**Delta(3,5)-Delta(2,4)-dienoyl-CoA isomerase, mitochondrial (Ech1) in Mus musculus (entries 1 to 232 of 465)**

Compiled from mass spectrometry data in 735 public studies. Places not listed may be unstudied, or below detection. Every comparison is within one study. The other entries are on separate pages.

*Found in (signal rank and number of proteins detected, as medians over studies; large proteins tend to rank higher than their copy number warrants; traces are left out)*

* left ventricle | no. 130 of 4600 (7 studies, 68 to 250)
* right ventricle | no. 150 of 4800 (4 studies, 94 to 240)
* brown adipose tissue | no. 150 of 3800 (12 studies, middle half 130 to 200)
* adipose tissue | no. 200 of 6500 (1 study)
* heart | no. 150 of 3300 (40 studies, middle half 110 to 190)
* heart left ventricle | no. 140 of 2500 (8 studies, middle half 120 to 180)
* heart infarct border zone | no. 150 of 2900 (1 study)
* left atrium | no. 240 of 5300 (2 studies, 220 to 260)
* right atrium | no. 250 of 5500 (2 studies, 210 to 290)
* liver-recruited macrophages | no. 230 of 4600 (1 study)
* subcutaneous adipose tissue | no. 280 of 6200 (2 studies, 150 to 420)
* gonadal white adipocytes | no. 320 of 7600 (1 study)
* cardiomyocytes | no. 160 of 1600 (4 studies, 77 to 200)
* type II pneumocytes | no. 170 of 1600 (1 study)
* visceral adipose tissue | no. 340 of 6300 (2 studies, 200 to 470)
* skeletal muscle fibers | no. 160 of 1500 (3 studies, 120 to 570)
* epididymal white adipose tissue | no. 300 of 4800 (5 studies, 180 to 460)
* kidney tubules | no. 350 of 6100 (2 studies, 280 to 420)
* hepatocytes | no. 330 of 3600 (6 studies, 220 to 950)
* muscle-tendon junction | no. 340 of 3400 (1 study)
* cortical astrocytes | no. 500 of 6500 (1 study)
* intestine | no. 480 of 6000 (4 studies, 360 to 1500)
* astrocytes | no. 550 of 6800 (2 studies, 270 to 840)
* soleus muscle | no. 410 of 3500 (8 studies, middle half 270 to 510)
* kidney | no. 500 of 4800 (28 studies, middle half 330 to 670)
* kidney glomerulus | no. 670 of 8800 (1 study)
* gonadal white adipose tissue | no. 240 of 1000 (1 study)
* liver | no. 500 of 4400 (98 studies, middle half 400 to 610)
* thoracic aorta | no. 500 of 4400 (2 studies, 230 to 770)
* muscle | no. 460 of 3500 (2 studies, 340 to 590)
* intestinal crypts | no. 500 of 4100 (1 study)
* kidney cortex | no. 340 of 1700 (2 studies, 240 to 440)
* diaphragm | no. 650 of 6100 (1 study)
* ovary | no. 710 of 6900 (2 studies, 650 to 780)
* colon epithelium (Mus musculus with Citrobacter rodentium) | no. 680 of 6300 (1 study)
* extensor digitorum longus muscle | no. 500 of 3400 (2 studies, 340 to 670)
* brain endothelial cells | no. 480 of 3100 (7 studies, 340 to 1000)
* quadriceps muscle | no. 500 of 3100 (3 studies, 450 to 780)
* subcutaneous white adipose tissue | no. 750 of 6100 (3 studies, 730 to 970)
* kidney (Mus musculus with Mouse kidney parvovirus) | no. 440 of 2100 (1 study)
* alveolar type 2 cells | no. 600 of 3700 (1 study)
* alveolar macrophages | no. 630 of 4000 (1 study)
* submandibular gland | no. 630 of 3900 (1 study)
* intestinal epithelial cells | no. 880 of 7300 (1 study)
* gonadal adipose tissue | no. 830 of 6400 (1 study)
* blood basophils | no. 640 of 3700 (1 study)
* tendon | no. 640 of 3600 (1 study)
* hepatoma cells | no. 1000 of 8600 (1 study)
* spinal cord stem cell cultures | no. 780 of 4900 (1 study)
* gastrocnemius muscle | no. 620 of 3100 (6 studies, 390 to 880)
* small intestine epithelium | no. 740 of 4200 (2 studies, 620 to 870)
* lung fibroblasts | no. 980 of 7100 (1 study)
* plantaris muscle | no. 200 of 300 (1 study)
* forebrain | no. 1000 of 7600 (1 study)
* heart endothelial cells | no. 340 of 820 (1 study)
* skeletal muscle | no. 690 of 3200 (16 studies, middle half 440 to 930)
* glomerulus | no. 790 of 4200 (5 studies, 280 to 4100)
* Y1 cells | no. 730 of 3400 (1 study)
* gastric epithelial cells | no. 830 of 4400 (1 study)
* primary hepatocytes | no. 890 of 4900 (2 studies, 240 to 1500)
* urine | no. 570 of 2000 (1 study)
* back skin dermis | no. 560 of 1900 (1 study)
* flexor digitorum brevis muscle | no. 540 of 1700 (1 study)
* sperm | no. 870 of 4200 (3 studies, 710 to 1100)
* mesangial cells | no. 790 of 3500 (1 study)
* proximal colon | no. 1000 of 5900 (1 study)
* colon epithelial cells | no. 1000 of 5800 (4 studies, 710 to 1500)
* cecum | no. 880 of 4200 (1 study)
* cortical GFP-negative cells | no. 870 of 3900 (2 studies, 770 to 960)
* reprogrammed hepatocytes | no. 860 of 3800 (1 study)
* ear dermis | no. 620 of 2000 (1 study)
* AML12 cells | no. 910 of 4100 (3 studies, 820 to 980)
* spinal cord neural stem cells | no. 1100 of 5400 (1 study)
* hematopoietic progenitor cells | no. 1200 of 6600 (1 study)
* stomach | no. 1300 of 7700 (3 studies, 840 to 2300)
* splenic red pulp macrophages | no. 1200 of 6400 (1 study)
* rectus femoris muscle | no. 790 of 2700 (1 study)
* glomerular endothelial cells | no. 980 of 4000 (1 study)
* pancreatic cancer cells | no. 1300 of 7100 (1 study)
* jejunum | no. 1000 of 4500 (4 studies, 670 to 1100)
* microglia | no. 1200 of 5600 (10 studies, middle half 1000 to 1300)
* aorta | no. 830 of 2800 (6 studies, 520 to 2200)
* colon crypt stem cells | no. 630 of 1600 (1 study)
* colon absorptive progenitor cells | no. 640 of 1600 (1 study)
* cortical cultures | no. 1000 of 4200 (1 study)
* testis | no. 1200 of 5200 (9 studies, middle half 1000 to 1300)
* cortical cultures (Mus musculus with Human alphaherpesvirus 1) | no. 1000 of 4100 (1 study)
* ileum | no. 1000 of 3800 (2 studies, 600 to 1400)
* colon tuft cells | no. 470 of 830 (1 study)
* aortic root | no. 810 of 2400 (1 study)
* intestinal organoids | no. 1100 of 4600 (3 studies, 590 to 1800)
* lung | no. 1200 of 5000 (21 studies, middle half 940 to 1600)
* GT1-7 cells | no. 1000 of 3700 (1 study)
* colon enterocytes | no. 660 of 1500 (1 study)
* dorsal root ganglion | no. 1500 of 7900 (3 studies, 850 to 1800)
* liver sinusoidal endothelial cells | no. 1400 of 6500 (1 study)
* sciatic nerve | no. 1400 of 6400 (5 studies, 1200 to 1800)
* bEnd.3 cells | no. 1300 of 5300 (2 studies, 930 to 1600)
* N9 microglia | no. 1400 of 6300 (1 study)
* bone marrow-derived dendritic cells (Mus musculus with Murine coronavirus) | no. 890 of 2600 (1 study)
* paw skin | no. 1500 of 6900 (2 studies, 1400 to 1600)
* neural stem cells | no. 1200 of 4000 (3 studies, 620 to 4800)
* MutuDC cells | no. 1500 of 6400 (1 study)
* aortic arch | no. 810 of 1900 (2 studies, 660 to 960)
* hematopoietic stem cells | no. 1300 of 5100 (2 studies, 1000 to 1600)
* colon secretory progenitor cells | no. 620 of 1100 (1 study)
* back skin | no. 1100 of 3600 (1 study)
* Neuro-2a cells | no. 1400 of 5200 (4 studies, 1300 to 2600)
* cardiac outflow tract | no. 1500 of 6200 (1 study)
* small mesenteric artery | no. 630 of 1100 (1 study)
* cultured microglia | no. 1600 of 7000 (1 study)
* NSC-34 cells | no. 1600 of 6300 (1 study)
* lung tumor | no. 1500 of 5500 (1 study)
* cortical thymic epithelial cells | no. 1100 of 2900 (1 study)
* pulmonary artery smooth muscle cells | no. 950 of 2200 (1 study)
* bone marrow neutrophils | no. 1300 of 4000 (3 studies, 1100 to 1500)
* distal colon | no. 1600 of 6000 (1 study)
* triceps brachii muscle | no. 910 of 2000 (1 study)
* macrophages | no. 1500 of 5500 (2 studies, 1100 to 1900)
* activated T cells | no. 970 of 2300 (1 study)
* C2C12 myotubes | no. 1200 of 3700 (4 studies, 1000 to 1700)
* forearm bone | no. 1600 of 6400 (1 study)
* lung endothelial cells | no. 620 of 900 (1 study)
* femur | no. 1600 of 6200 (1 study)
* neuroblastoma tumor | no. 1900 of 8200 (2 studies, 1800 to 1900)
* sublingual gland | no. 1300 of 3900 (1 study)
* pelvis | no. 1600 of 6100 (1 study)
* skin | no. 1600 of 5500 (2 studies, 1500 to 1600)
* superior mesenteric artery | no. 1000 of 2400 (1 study)
* bone marrow-derived dendritic cells | no. 1100 of 2900 (2 studies, 840 to 1400)
* nucleus accumbens | no. 1500 of 5400 (1 study)
* lacrimal gland | no. 810 of 1500 (1 study)
* skin fibroblasts | no. 1600 of 5400 (1 study)
* tibialis anterior muscle | no. 950 of 2000 (3 studies, 550 to 1100)
* E0771 cells | no. 1700 of 6000 (1 study)
* KPK cells | no. 1300 of 3700 (1 study)
* peritoneal macrophages | no. 1800 of 6800 (1 study)
* abscess interface (Mus musculus with Staphylococcus aureus) | no. 1000 of 2200 (1 study)
* renal proximal tubule cells | no. 1000 of 2000 (1 study)
* cochlea | no. 850 of 1500 (1 study)
* trachea | no. 740 of 1100 (1 study)
* fetal liver HSPCs | no. 1400 of 3800 (1 study)
* mammary xenograft tumor (Homo sapiens with Mus musculus) | no. 2000 of 8100 (1 study)
* colon | no. 1300 of 3400 (11 studies, middle half 1100 to 1600)
* kidney medullary cells | no. 1500 of 4200 (1 study)
* bone marrow inflammatory monocytes | no. 1800 of 6700 (1 study)
* middle cerebral artery | no. 750 of 1100 (1 study)
* natural killer cells | no. 1600 of 4600 (2 studies, 1500 to 1600)
* B16 cells | no. 1700 of 5600 (1 study)
* Hoxb8-derived macrophages | no. 1700 of 5100 (2 studies, 1600 to 1700)
* leukemia stem cells | no. 1800 of 6100 (2 studies, 1300 to 2300)
* peritoneal mast cells | no. 1600 of 4700 (1 study)
* preCFU-E bone marrow progenitors | no. 1600 of 4400 (1 study)
* lung neutrophils | no. 1500 of 4000 (2 studies, 550 to 2400)
* spleen | no. 2000 of 7000 (10 studies, middle half 1500 to 2300)
* cerebral microvessels | no. 1100 of 2300 (1 study)
* T cells | no. 1900 of 6100 (3 studies, 1200 to 2200)
* primary myoblasts | no. 1700 of 5000 (2 studies, 1000 to 2400)
* Hoxb8-FL cells | no. 1200 of 2600 (1 study)
* spinal cord | no. 1400 of 3400 (4 studies, 1100 to 1900)
* blood progenitor cells | no. 2200 of 8300 (1 study)
* immortalized bone marrow-derived macrophages | no. 1600 of 4400 (5 studies, 980 to 2300)
* small intestine | no. 1900 of 6000 (2 studies, 1300 to 2500)
* B16-F10 cells | no. 2100 of 7400 (1 study)
* pancreatic epithelial cells | no. 1800 of 5400 (1 study)
* hypothalamus | no. 2000 of 6000 (7 studies, 1100 to 3500)
* thalamus | no. 2400 of 8800 (1 study)
* colonic mucus | no. 980 of 1500 (1 study)
* mixed forebrain culture | no. 1500 of 3300 (1 study)
* cortico-hippocampal neurons | no. 1600 of 3800 (1 study)
* cancer-associated fibroblasts | no. 1900 of 5500 (1 study)
* NCU10K cells | no. 1500 of 3600 (1 study)
* preMegE bone marrow progenitors | no. 1700 of 4200 (1 study)
* CD4+ T cells | no. 2100 of 6600 (8 studies, middle half 1500 to 2500)
* LSK hematopoietic stem and progenitor cells | no. 1000 of 1500 (1 study)
* bone marrow-derived macrophages | no. 1900 of 5100 (11 studies, middle half 1400 to 2500)
* osteoclasts | no. 1500 of 3400 (1 study)
* embryo head | no. 2300 of 7400 (1 study)
* reticulocytes | no. 1300 of 2500 (1 study)
* KP-1 cells | no. 1600 of 3600 (1 study)
* AML cells | no. 2000 of 5600 (1 study)
* γδT17 cells | no. 2100 of 6100 (1 study)
* iKras PDAC cells | no. 1900 of 5100 (1 study)
* peritoneal exudate cells | no. 1900 of 4700 (1 study)
* podocytes | no. 2000 of 5500 (2 studies, 650 to 3300)
* bone marrow | no. 2400 of 7600 (2 studies, 1800 to 2900)
* hippocampal slice culture | no. 1100 of 1800 (1 study)
* glomeruli | no. 2700 of 9700 (1 study)
* thymus | no. 2500 of 7800 (3 studies, 1400 to 3200)
* liver endothelial cells | no. 1800 of 4100 (1 study)
* calvarial osteoblasts | no. 1900 of 4800 (1 study)
* prefrontal cortex | no. 2100 of 5600 (4 studies, 1800 to 2800)
* kidney abscess (Mus musculus with Staphylococcus aureus) | no. 1300 of 2100 (1 study)
* brain | no. 2100 of 5700 (34 studies, middle half 1700 to 2500)
* colon (Mus musculus with Citrobacter rodentium) | no. 1900 of 4700 (1 study)
* C2C12 cells | no. 2200 of 6100 (2 studies, 1400 to 3000)
* spermatogonia | no. 2200 of 5900 (2 studies, 2100 to 2400)
* bone marrow pro/pre-B cells | no. 1900 of 4200 (1 study)
* activated splenocytes | no. 2100 of 5000 (1 study)
* calvaria | no. 2000 of 4600 (1 study)
* forepaw | no. 1700 of 3500 (1 study)
* mast cells | no. 2400 of 6600 (1 study)
* pancreas | no. 2500 of 7400 (2 studies, 2100 to 3000)
* B cells | no. 2300 of 6000 (3 studies, 2300 to 3500)
* nucleus pulposus | no. 2000 of 4300 (1 study)
* Th17 cells | no. 2000 of 4600 (2 studies, 1900 to 2200)
* Paneth cells | no. 2000 of 4600 (1 study)
* LLC cells | no. 2200 of 5500 (1 study)
* granulosa cells | no. 1700 of 3200 (1 study)
* synovial fluid cells | no. 1700 of 3100 (1 study)
* ventral tegmental area | no. 1700 of 3200 (1 study)
* pluripotent stem cells | no. 2500 of 7000 (1 study)
* Ba/F3 cells | no. 2100 of 4900 (3 studies, 1500 to 2600)
* cerebral cortex | no. 2500 of 6500 (10 studies, middle half 2200 to 3100)
* naive CD8+ T cells | no. 2100 of 4700 (2 studies, 2000 to 2300)
* cytotoxic T cells | no. 2500 of 6600 (5 studies, 1800 to 2600)
* fibroblasts | no. 2500 of 6400 (2 studies, 1900 to 3100)
* hippocampus | no. 2200 of 4900 (27 studies, middle half 1800 to 2600)
* Paneth cells (Mus musculus with Salmonella enterica) | no. 2100 of 4600 (1 study)
* mIMCD-3 cells | no. 2300 of 5100 (2 studies, 2200 to 2300)
* lineage-negative bone marrow cells | no. 2000 of 4000 (1 study)
* cerebellum | no. 2200 of 4500 (8 studies, middle half 1700 to 2300)
* muscle stem cells | no. 2400 of 5900 (2 studies, 880 to 4000)
* 3T3-L1 adipocytes | no. 1700 of 3000 (1 study)
* brainstem | no. 1800 of 3300 (1 study)
* cortical neurons | no. 2400 of 5800 (6 studies, 1700 to 3400)
* marginal zone B cells | no. 2200 of 4900 (1 study)
* splenic marginal zone B cells | no. 2200 of 4900 (1 study)
* IMG microglial cells | no. 2800 of 7700 (2 studies, 2800 to 2900)
* cortex | no. 2400 of 5400 (2 studies, 1900 to 2800)
* circle of Willis | no. 2100 of 4000 (1 study)
* CD8+ T cells | no. 2700 of 6600 (11 studies, middle half 2400 to 3000)